## Mus musculus Fam53b – Protein FAM53B

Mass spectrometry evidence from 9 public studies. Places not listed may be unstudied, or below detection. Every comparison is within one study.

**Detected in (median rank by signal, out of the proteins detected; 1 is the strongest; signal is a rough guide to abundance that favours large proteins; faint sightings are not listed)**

- pulmonary artery smooth muscle cells	no. 1500 of 2200 (1 study)

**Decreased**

- TLR9 ligand added vs none, in wild-type B cells stimulated with anti-IgM and anti-CD40 — splenic CD23+ B cells from mice, purified and stimulated in vitro — 1.6-fold (n=4)
- TLR9 ligand added vs none, in Rock1 knockout B cells stimulated with anti-IgM and anti-CD40 — splenic CD23+ B cells from mice, purified and stimulated in vitro — 1.5-fold (n=4)
- CD3/CD28 activation for 24 h vs non-stimulated, empty vector — primary CD4+ T cells from mice transduced with an empty vector — 1.6-fold (n=4)
- Ndufs4 knockout vs non-targeting control — allograft tumors of mouse melanoma cells grown in C57BL/6 mice — 1.5-fold (n=4)

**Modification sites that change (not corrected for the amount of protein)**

- S119 phosphorylation (Q8BGR5): HBSS starvation (1 h) vs fed DMEM, in ULK1-re-expressing cells — ULK1/ULK2 double knockout mouse embryonic fibroblasts — 1.7-fold higher (n=5)
- S168 phosphorylation (Q8BGR5): JAK2 V617F vs wild-type JAK2, both untreated — mouse Ba/F3 pro-B cells expressing JAK2 — 3.4-fold lower (n=4)
- S168 phosphorylation (Q8BGR5): ruxolitinib and EPO vs EPO alone, wild-type JAK2 — mouse Ba/F3 pro-B cells expressing JAK2 — 1.7-fold lower (n=4)
- S168 phosphorylation (Q8BGR5): 72 h of epiblast-like cell induction vs untreated — mouse embryonic stem cells (E14TG2a) differentiated towards epiblast-like cells — 3-fold lower (n=4)
- S168 phosphorylation (Q8BGR5): long-acting glucagon analogue vs vehicle, chow diet — liver of mice — 2.3-fold higher (n=4)
- S168 phosphorylation (Q8BGR5): long-acting glucagon analogue vs vehicle, wild type on high-fat diet — liver of mice — 3.2-fold higher (n=4)
- S168 phosphorylation (Q8BGR5): day 3 vs day 1 after plating, wild-type Erk1 — mouse NIH3T3 cell clones stably expressing human Erk1 — 1.9-fold higher (n=3)
- S269 phosphorylation (Q8BGR5): EPO vs untreated, wild-type JAK2 — mouse Ba/F3 pro-B cells expressing JAK2 — 1.9-fold higher (n=4)
- S269 phosphorylation (Q8BGR5): MEK inhibitor vs DMSO — mouse Ba/F3 pro-B cells expressing JAK2 V617F — quantified only in MEK inhibitor (n=4)